PP_0584, Methyl-accepting chemotaxis transducer, Pseudomonas putida

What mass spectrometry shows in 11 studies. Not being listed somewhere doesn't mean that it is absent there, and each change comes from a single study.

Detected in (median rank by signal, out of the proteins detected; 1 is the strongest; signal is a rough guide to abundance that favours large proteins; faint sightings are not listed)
- cultured cells [#870 of 2000 (11 studies, middle half 600 to 900)]

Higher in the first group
- acetate vs glucose as carbon source — Pseudomonas putida KT2440 wild-type strain cultures — 2.9x (n=3)

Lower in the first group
- fleQ deletion vs parent strain — engineered Pseudomonas putida KT2440 strain 2162 cells — quantified only in parent 2162 (n=4)
- isoprenol vs no isoprenol — Pseudomonas putida KT2440 strain HGL0496 cultured in M9 glucose medium — 1.9x (n=3)
- isoprenol vs no isoprenol — Pseudomonas putida KT2440 strain HGL0500 cultured in M9 glucose medium — 1.7x (n=3)
- isoprenol vs no isoprenol — Pseudomonas putida KT2440 strain HGL0638 cultured in M9 glucose medium — 2.6x (n=3)
- isoprenol vs no isoprenol — Pseudomonas putida KT2440 strain HGL0640 cultured in M9 glucose medium — 1.9x (n=3)
- glucose with acetate vs glucose alone — Pseudomonas putida KT2440 wild-type strain cultures — 3.1x (n=3)
- evolved strain LSM1 vs parental strain JE3692, both in glucose minimal medium — cells of engineered Pseudomonas putida KT2440 strains — 10x (n=4)
- evolved strain LSM1 vs parental strain JE3692, both in high sugar mixture medium — cells of engineered Pseudomonas putida KT2440 strains — 5.3x (n=4)
- 1 g/L isoprenol vs no isoprenol — Pseudomonas putida KT2440 carrying an empty vector — 3x (n=4)
- CRISPRi of PP_0226, PP_0597, PP_4678 vs control strain — Pseudomonas putida KT2440 cultures — 1.6x (n=3)
- CRISPRi of PP_0812, PP_0815 vs control strain — Pseudomonas putida KT2440 isoprenol-producing CRISPRi strains — 2.6x (n=3)
- CRISPRi of PP_0813, PP_0814, PP_1769 vs control strain — Pseudomonas putida KT2440 isoprenol-producing CRISPRi strains — 1.8x (n=3)
- CRISPRi PP_0751+PP_4191 vs control strain — Pseudomonas putida KT2440 CRISPRi strains engineered for isoprenol production — 1.7x (n=3)
- CRISPRi PP_0814+PP_0815+PP_1506 vs control strain — Pseudomonas putida KT2440 CRISPRi strains engineered for isoprenol production — 1.6x (n=3)